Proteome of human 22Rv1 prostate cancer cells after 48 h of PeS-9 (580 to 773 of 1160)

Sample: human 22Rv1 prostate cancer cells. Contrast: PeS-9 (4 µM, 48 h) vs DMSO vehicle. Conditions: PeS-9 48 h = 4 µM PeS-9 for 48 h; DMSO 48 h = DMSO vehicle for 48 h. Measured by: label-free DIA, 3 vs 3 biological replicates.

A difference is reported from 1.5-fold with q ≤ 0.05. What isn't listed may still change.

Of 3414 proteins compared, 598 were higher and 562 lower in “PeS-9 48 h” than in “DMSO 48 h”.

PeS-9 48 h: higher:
symbol,name,fold_change,replicates_agreeing
TPI1,Triosephosphate isomerase,1.8-fold,3/3
ESD,S-formylglutathione hydrolase,1.8-fold,3/3
TMED9,Transmembrane emp24 domain-containing protein 9,1.8-fold,3/3
KIF5B,Kinesin-1 heavy chain,1.8-fold,3/3
CAPZA1,F-actin-capping protein subunit alpha-1,1.8-fold,3/3
PRPSAP2,Phosphoribosyl pyrophosphate synthase-associated protein 2,1.8-fold,3/3
PITHD1,PITH domain-containing protein 1,1.8-fold,3/3
CAMK2G/CAMK2D,Calcium/calmodulin-dependent protein kinase type II subunit gamma,1.7-fold,3/3
NIT2,Omega-amidase NIT2,1.7-fold,3/3
EIF4E,Eukaryotic translation initiation factor 4E,1.7-fold,3/3
ALDOA,Fructose-bisphosphate aldolase A,1.7-fold,3/3
AGR2,Anterior gradient protein 2 homolog,1.7-fold,3/3
CHID1,Chitinase domain-containing protein 1,1.7-fold,3/3
ISOC1,Isochorismatase domain-containing protein 1,1.7-fold,3/3
COPB1,Coatomer subunit beta,1.7-fold,3/3
MAPRE1,Microtubule-associated protein RP/EB family member 1,1.7-fold,3/3
PSMB1,Proteasome subunit beta type-1,1.7-fold,3/3
SERPINH1,Serpin H1,1.7-fold,3/3
RPL7A,Large ribosomal subunit protein eL8,1.7-fold,3/3
CLTC,Clathrin heavy chain 1,1.7-fold,3/3
POGLUT3,Protein O-glucosyltransferase 3,1.7-fold,3/3
CARS1,"Cysteine--tRNA ligase, cytoplasmic",1.7-fold,3/3
CCT7,T-complex protein 1 subunit eta,1.7-fold,3/3
SNX9,Sorting nexin-9,1.7-fold,3/3
TXN,Thioredoxin,1.7-fold,3/3
HMGB1,High mobility group protein B1,1.7-fold,3/3
S100A11,Protein S100-A11,1.7-fold,3/3
PCYT1A,Choline-phosphate cytidylyltransferase A,1.7-fold,3/3
RAP1B/RAP1A,Ras-related protein Rap-1b,1.7-fold,3/3
RPL11,Large ribosomal subunit protein uL5,1.7-fold,3/3
CAND1,Cullin-associated NEDD8-dissociated protein 1,1.7-fold,3/3
BTF3L4,Transcription factor BTF3 homolog 4,1.7-fold,3/3
PPP2CA,Serine/threonine-protein phosphatase 2A catalytic subunit alpha isoform,1.7-fold,3/3
IPO5,Importin-5,1.7-fold,3/3
IMPDH1,Inosine-5'-monophosphate dehydrogenase 1,1.7-fold,3/3
SCYL1,N-terminal kinase-like protein,1.7-fold,3/3
WDR77,Methylosome protein WDR77,1.7-fold,3/3
ACP2,Lysosomal acid phosphatase,1.7-fold,2/2
PSMC2,26S proteasome regulatory subunit 7,1.7-fold,3/3
PEA15,Astrocytic phosphoprotein PEA-15,1.7-fold,3/3
DSTN,Destrin,1.7-fold,3/3
XRCC6,X-ray repair cross-complementing protein 6,1.7-fold,3/3
COPS4,COP9 signalosome complex subunit 4,1.7-fold,3/3
HNRNPU,Heterogeneous nuclear ribonucleoprotein U,1.7-fold,3/3
UBXN1,UBX domain-containing protein 1,1.7-fold,3/3
NCKAP1,Nck-associated protein 1,1.7-fold,3/3
TES,Testin,1.7-fold,3/3
ACTB/ACTG1,"Actin, cytoplasmic 1",1.7-fold,3/3
NCSTN,Nicastrin,1.7-fold,3/3
FAH,Fumarylacetoacetase,1.7-fold,2/2
TAGLN2,Transgelin-2,1.7-fold,3/3
UBA1,Ubiquitin-like modifier-activating enzyme 1,1.7-fold,3/3
PSMB5,Proteasome subunit beta type-5,1.7-fold,3/3
MARS1,"Methionine--tRNA ligase, cytoplasmic",1.7-fold,3/3
PSAP,Prosaposin,1.7-fold,3/3
GNA11,Guanine nucleotide-binding protein subunit alpha-11,1.7-fold,2/2
RPS13,Small ribosomal subunit protein uS15,1.7-fold,3/3
PABPC1,Polyadenylate-binding protein 1,1.7-fold,3/3
ATP1B1,Sodium/potassium-transporting ATPase subunit beta-1,1.7-fold,3/3
UBA3,NEDD8-activating enzyme E1 catalytic subunit,1.7-fold,3/3
DIAPH1,Protein diaphanous homolog 1,1.7-fold,3/3
VAT1,Synaptic vesicle membrane protein VAT-1 homolog,1.7-fold,3/3
EIF3K,Eukaryotic translation initiation factor 3 subunit K,1.7-fold,3/3
RAC1,Ras-related C3 botulinum toxin substrate 1,1.7-fold,3/3
PSMA2,Proteasome subunit alpha type-2,1.7-fold,3/3
OVCA2,Esterase OVCA2,1.7-fold,3/3
HSPA8,Heat shock cognate 71 kDa protein,1.7-fold,3/3
HK2,Hexokinase-2,1.7-fold,3/3
PAFAH1B3,Platelet-activating factor acetylhydrolase IB subunit alpha1,1.7-fold,3/3
SSR4,Translocon-associated protein subunit delta,1.7-fold,3/3
ARHGDIA,Rho GDP-dissociation inhibitor 1,1.7-fold,3/3
RPS10,Small ribosomal subunit protein eS10,1.7-fold,3/3
SLC25A3,Solute carrier family 25 member 3,1.7-fold,3/3
GAN,Gigaxonin,1.7-fold,3/3
PRPF40A,Pre-mRNA-processing factor 40 homolog A,1.7-fold,3/3
BLVRA,Biliverdin reductase A,1.7-fold,3/3
FN3KRP,Ketosamine-3-kinase,1.7-fold,3/3
GGCT,Gamma-glutamylcyclotransferase,1.7-fold,3/3
DPM3,Dolichol-phosphate mannosyltransferase subunit 3,1.7-fold,3/3
AAR2,Protein AAR2 homolog,1.7-fold,3/3
RPL22L1,Ribosomal protein eL22-like,1.7-fold,3/3
PLS3,Plastin-3,1.7-fold,3/3
B4GALT1,"Beta-1,4-galactosyltransferase 1",1.7-fold,3/3
ZWILCH,Protein zwilch homolog,1.7-fold,3/3
SEC23B,Protein transport protein Sec23B,1.7-fold,3/3
XRCC5,X-ray repair cross-complementing protein 5,1.7-fold,3/3
PPIL1,Peptidyl-prolyl cis-trans isomerase-like 1,1.7-fold,3/3
PSMA1,Proteasome subunit alpha type-1,1.7-fold,3/3
NAPA,Alpha-soluble NSF attachment protein,1.7-fold,3/3
GPS1,COP9 signalosome complex subunit 1,1.7-fold,3/3
HSPA4,Heat shock 70 kDa protein 4,1.7-fold,3/3
MSL1,Male-specific lethal 1 homolog,1.7-fold,2/2
PGP,Glycerol-3-phosphate phosphatase,1.7-fold,3/3
ST13,Hsc70-interacting protein,1.7-fold,3/3
MVP,Major vault protein,1.6-fold,3/3
PURB,Transcriptional regulator protein Pur-beta,1.6-fold,3/3
GBE1,"1,4-alpha-glucan-branching enzyme",1.6-fold,3/3

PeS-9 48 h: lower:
symbol,protein_name,fold_change,replicates_agreeing
ARID1B,AT-rich interactive domain-containing protein 1B,1.9-fold,3/3
SUMO1,Small ubiquitin-related modifier 1,1.9-fold,3/3
MTHFD2,"Bifunctional methylenetetrahydrofolate dehydrogenase/cyclohydrolase, mitochondrial",1.9-fold,3/3
NOB1,RNA-binding protein NOB1,1.9-fold,3/3
CMC1,COX assembly mitochondrial protein homolog,1.9-fold,3/3
SMTN,Smoothelin,1.9-fold,3/3
TOM1,Target of Myb1 membrane trafficking protein,1.9-fold,2/2
WDR75,WD repeat-containing protein 75,1.9-fold,3/3
NAA30,N-alpha-acetyltransferase 30,1.9-fold,3/3
UTP20,Small subunit processome component 20 homolog,1.9-fold,3/3
SCAF11,Protein SCAF11,1.9-fold,3/3
STIM1,Stromal interaction molecule 1,1.9-fold,3/3
IRF2BP2,Interferon regulatory factor 2-binding protein 2,1.9-fold,3/3
PHF23,PHD finger protein 23,1.9-fold,2/2
MRPL14,Large ribosomal subunit protein uL14m,1.9-fold,3/3
PUM1,Pumilio homolog 1,1.9-fold,3/3
FECH,"Ferrochelatase, mitochondrial",1.9-fold,3/3
ATP6AP1,V-type proton ATPase subunit S1,1.9-fold,3/3
PLA2G3,Group 3 secretory phospholipase A2,1.9-fold,2/2
SAP130,Histone deacetylase complex subunit SAP130,1.9-fold,3/3
TJP1,Tight junction protein 1,1.9-fold,3/3
ALDH4A1,"Delta-1-pyrroline-5-carboxylate dehydrogenase, mitochondrial",1.9-fold,3/3
UHRF1,E3 ubiquitin-protein ligase UHRF1,1.9-fold,3/3
CGGBP1,CGG triplet repeat-binding protein 1,1.9-fold,3/3
CPE,Carboxypeptidase E,1.9-fold,3/3
MRPL38,Large ribosomal subunit protein mL38,1.9-fold,3/3
RAI1,Retinoic acid-induced protein 1,1.9-fold,3/3
PHF8,Histone lysine demethylase PHF8,1.9-fold,3/3
BAZ1A,Bromodomain adjacent to zinc finger domain protein 1A,1.9-fold,3/3
PNKD,Probable thioesterase PNKD,1.9-fold,3/3
CEBPZ,CCAAT/enhancer-binding protein zeta,1.9-fold,3/3
TACC3,Transforming acidic coiled-coil-containing protein 3,1.9-fold,3/3
PPP1R8,Nuclear inhibitor of protein phosphatase 1,1.9-fold,3/3
SLMAP,Sarcolemmal membrane-associated protein,1.9-fold,3/3
NOPCHAP1,NOP protein chaperone 1,1.9-fold,3/3
RTN1,Reticulon-1,1.8-fold,3/3
SFSWAP,"Splicing factor, suppressor of white-apricot homolog",1.8-fold,3/3
KDM2A,Lysine-specific demethylase 2A,1.8-fold,3/3
COQ6,"Ubiquinone biosynthesis monooxygenase COQ6, mitochondrial",1.8-fold,3/3
FOXA1,Hepatocyte nuclear factor 3-alpha,1.8-fold,3/3
POLR1G,DNA-directed RNA polymerase I subunit RPA34,1.8-fold,3/3
RUFY1,RUN and FYVE domain-containing protein 1,1.8-fold,3/3
RPRD1A,Regulation of nuclear pre-mRNA domain-containing protein 1A,1.8-fold,3/3
PEPD,Xaa-Pro dipeptidase,1.8-fold,3/3
DSP,Desmoplakin,1.8-fold,3/3
TUFM,"Elongation factor Tu, mitochondrial",1.8-fold,3/3
NCAM2,Neural cell adhesion molecule 2,1.8-fold,3/3
AHCTF1,Protein ELYS,1.8-fold,3/3
NUP107,Nuclear pore complex protein Nup107,1.8-fold,3/3
TP53RK,EKC/KEOPS complex subunit TP53RK,1.8-fold,3/3
CSTF2T,Cleavage stimulation factor subunit 2 tau variant,1.8-fold,3/3
DCAF11,DDB1- and CUL4-associated factor 11,1.8-fold,3/3
SLIRP,"SRA stem-loop-interacting RNA-binding protein, mitochondrial",1.8-fold,3/3
ATAD2B,ATPase family AAA domain-containing protein 2B,1.8-fold,3/3
CDYL2,Chromodomain Y-like protein 2,1.8-fold,3/3
RBM27,RNA-binding protein 27,1.8-fold,3/3
ESRP2,Epithelial splicing regulatory protein 2,1.8-fold,3/3
MRPL28,Large ribosomal subunit protein bL28m,1.8-fold,3/3
EMD,Emerin,1.8-fold,3/3
TEX264,Testis-expressed protein 264,1.8-fold,3/3
YEATS4,YEATS domain-containing protein 4,1.8-fold,3/3
GTPBP10,GTP-binding protein 10,1.8-fold,2/2
AGFG2,Arf-GAP domain and FG repeat-containing protein 2,1.8-fold,3/3
XPC,DNA repair protein complementing XP-C cells,1.8-fold,3/3
SUZ12,Polycomb protein SUZ12,1.8-fold,2/2
ERCC3,General transcription and DNA repair factor IIH helicase/translocase subunit XPB,1.8-fold,3/3
RBM10,RNA-binding protein 10,1.8-fold,3/3
PAIP1,Polyadenylate-binding protein-interacting protein 1,1.8-fold,3/3
PHAX,Phosphorylated adapter RNA export protein,1.8-fold,3/3
CLGN,Calmegin,1.8-fold,3/3
DOCK6,Dedicator of cytokinesis protein 6,1.8-fold,3/3
ALDH1B1,"Aldehyde dehydrogenase X, mitochondrial",1.8-fold,3/3
MCRIP2,MAPK regulated corepressor interacting protein 2,1.8-fold,3/3
CDK4,Cyclin-dependent kinase 4,1.8-fold,3/3
GFER,FAD-linked sulfhydryl oxidase ALR,1.8-fold,3/3
SUOX,"Sulfite oxidase, mitochondrial",1.8-fold,3/3
L2HGDH,"L-2-hydroxyglutarate dehydrogenase, mitochondrial",1.8-fold,3/3
MRPL11,Large ribosomal subunit protein uL11m,1.8-fold,3/3
DHX33,ATP-dependent RNA helicase DHX33,1.8-fold,2/2
MCAT,"Malonyl-CoA-acyl carrier protein transacylase, mitochondrial",1.8-fold,3/3
USP54,Ubiquitin carboxyl-terminal hydrolase 54,1.8-fold,3/3
RNF2,E3 ubiquitin-protein ligase RING2,1.8-fold,3/3
ANKIB1,Ankyrin repeat and IBR domain-containing protein 1,1.8-fold,3/3
MRM3,"rRNA methyltransferase 3, mitochondrial",1.8-fold,3/3
MRPL50,Large ribosomal subunit protein mL50,1.8-fold,3/3
CBX4,E3 SUMO-protein ligase CBX4,1.8-fold,3/3
DUSP9,Dual specificity protein phosphatase 9,1.8-fold,2/2
MRPL16,Large ribosomal subunit protein uL16m,1.8-fold,3/3
JPT2,Jupiter microtubule associated homolog 2,1.8-fold,3/3
CCDC124,Coiled-coil domain-containing protein 124,1.8-fold,3/3
RCOR1,REST corepressor 1,1.8-fold,3/3
NFRKB,Nuclear factor related to kappa-B-binding protein,1.8-fold,3/3
RRP36,Ribosomal RNA processing protein 36 homolog,1.8-fold,3/3
PQBP1,Polyglutamine-binding protein 1,1.8-fold,3/3
MED14,Mediator of RNA polymerase II transcription subunit 14,1.8-fold,3/3
RNASEH2C,Ribonuclease H2 subunit C,1.8-fold,3/3
ALCAM,CD166 antigen,1.8-fold,3/3